## AIMP1 (tRNA-binding domain-containing protein), Felis catus [A0ABI7ZJ97]

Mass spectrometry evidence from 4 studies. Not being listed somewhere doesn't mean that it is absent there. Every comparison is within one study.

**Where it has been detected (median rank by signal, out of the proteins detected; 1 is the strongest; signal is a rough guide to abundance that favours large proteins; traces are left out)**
renal cortex [no. 480 of 2600 (1 study)]
oocytes [no. 580 of 3200 (1 study)]
renal medulla [no. 640 of 2400 (1 study)]
brain [no. 750 of 1300 (1 study)]
skeletal muscle [no. 1200 of 2100 (1 study)]